**Ras-like GTP-binding protein rhoA (rho-1), Caenorhabditis elegans**

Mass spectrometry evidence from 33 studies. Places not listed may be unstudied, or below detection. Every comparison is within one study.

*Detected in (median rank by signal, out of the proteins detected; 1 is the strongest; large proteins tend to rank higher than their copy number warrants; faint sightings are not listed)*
* dauer larva — no. 550 of 3100 (1 study)
* young adult — no. 580 of 3000 (4 studies, 270 to 760)
* whole body — no. 780 of 5100 (9 studies, middle half 560 to 850)
* L4 larva — no. 720 of 3800 (2 studies, 600 to 840)
* whole worm — no. 440 of 1400 (1 study)
* whole animal — no. 870 of 4700 (4 studies, 610 to 1100)
* larva — no. 730 of 3300 (1 study)
* whole organism — no. 1000 of 4100 (6 studies, 290 to 2100)
* gravid adult — no. 990 of 3400 (1 study)
* adult worm — no. 820 of 2100 (1 study)
* embryo — no. 840 of 1900 (1 study)
* intestine — no. 1400 of 2100 (1 study)
* gonad — no. 1500 of 2500 (1 study)

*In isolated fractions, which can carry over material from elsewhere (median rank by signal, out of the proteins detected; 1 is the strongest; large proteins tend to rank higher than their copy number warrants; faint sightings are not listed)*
* L4 larva, mitochondria — no. 470 of 5900 (1 study)
* whole-animal lysate, insoluble fraction — no. 360 of 2700 (1 study)
* whole animal, polysomes — no. 550 of 2900 (1 study)
* whole-animal lysate, soluble fraction — no. 680 of 4000 (1 study)
* whole animal, insoluble fraction — no. 770 of 3900 (1 study)

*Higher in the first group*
* adult day 10 vs adult day 1, in single whole adult Caenorhabditis elegans worms: 1.9× (n=10)
* adult day 5 vs adult day 1, in single whole adult Caenorhabditis elegans worms: 1.9× (n=11)
* GCN1 mutant vs wild type, young, in polysome fraction of Caenorhabditis elegans: 1.6× (n=3)
* day 6 vs day 0, wild type, in insoluble protein aggregates from Caenorhabditis elegans: 1.8× (n=3)
* tif-1A RNAi vs control RNAi at adult day 12, in whole adult Caenorhabditis elegans worms fed E. coli HT115: 1.5× (n=5)

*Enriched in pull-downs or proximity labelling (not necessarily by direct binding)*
* TurboID::NPP-14 pull-down vs TurboID::PIE-1 3'UTR control, in TurboID proximity-labelling pull-downs from adult Caenorhabditis elegans: 2.2× (n=3)